## Proteins co-purifying with FLAG-tagged PKA catalytic subunit alpha W197R from human HEK293 cells

A FLAG-tagged catalytic subunit alpha of cAMP-dependent protein kinase (PKA Cα) carrying the W197R substitution was expressed in human HEK293 cells and pulled down with anti-FLAG beads. The pull-downs were compared with negative-control anti-FLAG pull-downs. Trp197 sits at the surface where the catalytic subunit contacts its regulatory subunits, and substituting it is expected to release the kinase from regulatory-subunit and AKAP complexes. The study links PKA, acting downstream of prostaglandin E2 and the EP4 receptor, to mitophagy and to suppression of cGAS–STING signalling.

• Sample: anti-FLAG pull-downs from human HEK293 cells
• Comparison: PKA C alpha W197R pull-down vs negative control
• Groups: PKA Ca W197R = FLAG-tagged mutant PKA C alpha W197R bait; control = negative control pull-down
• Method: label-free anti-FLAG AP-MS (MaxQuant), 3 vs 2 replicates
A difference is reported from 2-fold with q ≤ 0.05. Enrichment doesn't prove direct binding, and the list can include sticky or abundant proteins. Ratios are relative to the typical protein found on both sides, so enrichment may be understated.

Of 1096 proteins compared, 59 were enriched.

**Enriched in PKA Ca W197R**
gene,accession,name,fold_change,same_direction_in
PRKACA,P17612,cAMP-dependent protein kinase catalytic subunit alpha,87x,3/3
SSRP1,Q08945,FACT complex subunit SSRP1,26x,2/2
SLC25A11,Q02978,Mitochondrial 2-oxoglutarate/malate carrier protein,25x,3/3
PFKL,P17858,"ATP-dependent 6-phosphofructokinase, liver type",15x,3/3
PRKDC,P78527,DNA-dependent protein kinase catalytic subunit,15x,3/3
SLC27A4,Q6P1M0,Long-chain fatty acid transport protein 4,9.2x,3/3
DNAJA3,Q96EY1,"DnaJ homolog subfamily A member 3, mitochondrial",8.4x,3/3
PFKM,P08237,"ATP-dependent 6-phosphofructokinase, muscle type",8.3x,3/3
ATAD3A,Q9NVI7,ATPase family AAA domain-containing protein 3A,8.1x,3/3
ACSL3,O95573,Fatty acid CoA ligase Acsl3,7.5x,3/3
LPCAT1,Q8NF37,Lysophosphatidylcholine acyltransferase 1,7.1x,3/3
SLC25A10,Q9UBX3,Mitochondrial dicarboxylate carrier,6.8x,3/3
SLC39A7,Q92504,Zinc transporter SLC39A7,6.7x,3/3
RAB18,Q9NP72,Ras-related protein Rab-18,6.2x,3/3
NUP205,Q92621,Nuclear pore complex protein Nup205,5.9x,3/3
TIMM50,Q3ZCQ8,Mitochondrial import inner membrane translocase subunit TIM50,5.9x,3/3
YME1L1,Q96TA2,ATP-dependent zinc metalloprotease YME1L1,5.8x,3/3
PFKP,Q01813,"ATP-dependent 6-phosphofructokinase, platelet type",5.8x,3/3
RAB9A,P51151,Ras-related protein Rab-9A,5.6x,3/3
IMMT,Q16891,MICOS complex subunit MIC60,5x,3/3
SLC25A6,P12236,ADP/ATP translocase 3,4.9x,3/3
AIFM1,O95831,"Apoptosis-inducing factor 1, mitochondrial",4.8x,3/3
SLC25A13,Q9UJS0,"Electrogenic aspartate/glutamate antiporter SLC25A13, mitochondrial",4x,3/3
ATP2A2,P16615,Sarcoplasmic/endoplasmic reticulum calcium ATPase 2,3.8x,3/3
DNAJA1,P31689,DnaJ homolog subfamily A member 1,3.4x,3/3
SLC25A5,P05141,ADP/ATP translocase 2,3.3x,3/3
ATP1A1,P05023,Sodium/potassium-transporting ATPase subunit alpha-1,3.1x,3/3
SLC25A3,Q00325,Solute carrier family 25 member 3,2.8x,3/3
SFXN1,Q9H9B4,Sideroflexin-1,2.7x,3/3
TUBB4B,P68371,Tubulin beta-4B chain,2.6x,3/3
TUBB2B,Q9BVA1,Tubulin beta-2B chain,2.6x,3/3
TUBA1B/TUBA4A,P68363,Tubulin alpha-1B chain,2.5x,3/3
TUBB,P07437,Tubulin beta chain,2.4x,3/3
TUBB8,Q3ZCM7,Tubulin beta-8 chain,2.3x,3/3

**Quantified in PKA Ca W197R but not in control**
gene,accession,description,replicates_detected
EMD,P50402,Emerin,3/3
DYNC1H1,Q14204,Cytoplasmic dynein 1 heavy chain 1,3/3
SEC61A1/SEC61A2,P61619,Protein transport protein Sec61 subunit alpha isoform 1,3/3
RHOG,P84095,Rho-related GTP-binding protein RhoG,3/3
GCDH,Q92947,"Glutaryl-CoA dehydrogenase, mitochondrial",3/3
ATP2B1,P20020,Plasma membrane calcium-transporting ATPase 1,3/3
ABCF2,Q9UG63,ATP-binding cassette sub-family F member 2,3/3
SLC2A1,P11166,"Solute carrier family 2, facilitated glucose transporter member 1",3/3
RRAS2,P62070,Ras-related protein R-Ras2,3/3
DYNC1LI1,Q9Y6G9,Cytoplasmic dynein 1 light intermediate chain 1,3/3
TMCO1,Q9UM00,Calcium load-activated calcium channel,3/3
RPL14,P50914,Large ribosomal subunit protein eL14,3/3
TIMMDC1,Q9NPL8,"Complex I assembly factor TIMMDC1, mitochondrial",3/3
TRIM32,Q13049,E3 ubiquitin-protein ligase TRIM32,3/3
GNAS,P63092,Guanine nucleotide-binding protein G(s) subunit alpha isoforms short,3/3
RHEB,Q15382,GTP-binding protein Rheb,3/3
NOP58,Q9Y2X3,Nucleolar protein 58,3/3
TUBB3,Q13509,Tubulin beta-3 chain,3/3
RFC2,P35250,Replication factor C subunit 2,3/3
UBE2G2,P60604,Ubiquitin-conjugating enzyme E2 G2,3/3
MCU,Q8NE86,"Calcium uniporter protein, mitochondrial",3/3
POLR1C,O15160,DNA-directed RNA polymerases I and III subunit RPAC1,3/3
FASTKD5,Q7L8L6,"FAST kinase domain-containing protein 5, mitochondrial",3/3
PNO1,Q9NRX1,RNA-binding protein PNO1,3/3
UBAC2,Q8NBM4,Ubiquitin-associated domain-containing protein 2,3/3

The regulatory subunits and AKAPs that dominate wild-type PKA Cα pull-downs are not among the most enriched proteins here. Instead the list is led by mitochondrial inner-membrane carriers, phosphofructokinases, PRKDC and SSRP1. The mutant bait was recovered at lower levels than the wild-type bait, and many of the membrane and mitochondrial proteins are frequent background in FLAG pull-downs, so individual hits are tentative.